Caenorhabditis elegans tbcb-1 Tubulin-specific chaperone B

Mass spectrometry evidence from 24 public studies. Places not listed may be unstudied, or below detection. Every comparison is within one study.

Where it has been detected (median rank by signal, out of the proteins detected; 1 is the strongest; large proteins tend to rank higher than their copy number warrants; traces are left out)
whole animal [#1100 of 4700 (4 studies, 280 to 1800)]
embryo [#720 of 1900 (1 study)]
whole organism [#1400 of 4100 (6 studies, 790 to 1900)]
whole body [#1700 of 5100 (7 studies, 1000 to 3400)]
L4 larva [#2000 of 6000 (1 study)]
young adult [#2000 of 5200 (2 studies, 1700 to 2300)]
gonad [#1600 of 2700 (1 study)]
adult worm [#1400 of 2100 (1 study)]
dauer larva [#1900 of 3100 (1 study)]

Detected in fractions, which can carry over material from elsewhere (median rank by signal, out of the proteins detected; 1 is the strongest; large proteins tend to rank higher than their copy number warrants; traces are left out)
whole-animal lysate, soluble fraction [#850 of 4000 (1 study)]

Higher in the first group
adult day 10 vs adult day 1 [single whole adult Caenorhabditis elegans worms]: 1.7x (n=10)
adult day 5 vs adult day 1 [single whole adult Caenorhabditis elegans worms]: 1.7x (n=11)
day 5 vs day 1 of adulthood, wild type [whole adult C. elegans worms]: 1.8x (n=4)
daf-2(e1370) vs wild type, both at day 15 of adulthood [whole adult C. elegans worms]: 2.2x (n=4)